## Salmo salar LOC106593628, Fibronectin [A0ABM3D587]

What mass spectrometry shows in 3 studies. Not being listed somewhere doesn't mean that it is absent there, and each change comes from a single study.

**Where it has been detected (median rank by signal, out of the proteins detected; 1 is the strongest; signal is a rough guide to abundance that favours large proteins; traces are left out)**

blood serum	rank 13 of 440 (1 study)
blood plasma	rank 170 of 370 (1 study)
pituitary gland	rank 3600 of 9400 (1 study)